Title: Smo Protein smoothened in Rattus norvegicus

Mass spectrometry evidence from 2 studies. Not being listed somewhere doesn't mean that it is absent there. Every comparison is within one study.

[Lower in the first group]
  membrane-enriched fraction of rat L6 myoblast cell line differentiated into myotubes | 1 day of differentiation vs undifferentiated myoblasts | 1.4x (n=3)
  membrane-enriched fraction of rat L6 myoblast cell line differentiated into myotubes | 3 days of differentiation vs undifferentiated myoblasts | 2.5x (n=3)
  membrane-enriched fraction of rat L6 myoblast cell line differentiated into myotubes | 7-day myotubes vs undifferentiated myoblasts | 3.8x (n=3)

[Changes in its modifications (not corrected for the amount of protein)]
  S774 and/or S777 phosphorylation (P97698): differentiated rat L6 myotubes | hyperosmotic stress vs untreated | 2x higher (n=3)